# Sus scrofa ABHD6 Abhydrolase domain containing 6, acylglycerol lipase [F1SGJ4]

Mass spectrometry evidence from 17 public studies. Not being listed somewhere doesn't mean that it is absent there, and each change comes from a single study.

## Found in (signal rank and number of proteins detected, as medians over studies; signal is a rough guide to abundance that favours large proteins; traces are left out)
* jejunum; #700 of 3500 (1 study)
* duodenum; #810 of 3500 (1 study)
* anterior pituitary cells; #1300 of 6400 (1 study)
* ileum; #1100 of 3300 (1 study)
* cecum; #1200 of 3500 (1 study)
* jejunum; #720 of 1300 (1 study)
* caudate nucleus; #1500 of 5100 (1 study)
* stomach fundus; #1100 of 2400 (1 study)
* breast; #1000 of 2200 (1 study)
* stomach pylorus; #1400 of 3000 (1 study)
* pancreatic ductal organoids; #2300 of 8300 (1 study)
* pancreas; #2100 of 6500 (2 studies, 1200 to 3100)
* granulosa cells; #1700 of 3700 (2 studies, 1100 to 2300)
* liver; #2100 of 5600 (1 study)
* proximal colon; #1700 of 3500 (1 study)
* left ventricle; #2200 of 5000 (1 study)
* left atrium; #2300 of 5200 (1 study)
* right atrium; #2300 of 5200 (1 study)
* pituitary gland; #2600 of 6400 (1 study)
* cerebral cortex; #2200 of 4600 (1 study)
* right ventricle; #2500 of 5000 (1 study)
* endometrium; #2500 of 5100 (1 study)
* kidney; #2100 of 3300 (1 study)
* heart left ventricle; #2300 of 3500 (1 study)
* lung; #3100 of 6100 (1 study)

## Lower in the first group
* jejunum of 7-day-old piglets; PEDV infection vs uninfected control: 1.8× (n=7)

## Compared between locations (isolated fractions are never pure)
* gastrointestinal mucus of adult pig; jejunum vs proximal colon: 1.6× higher (n=3)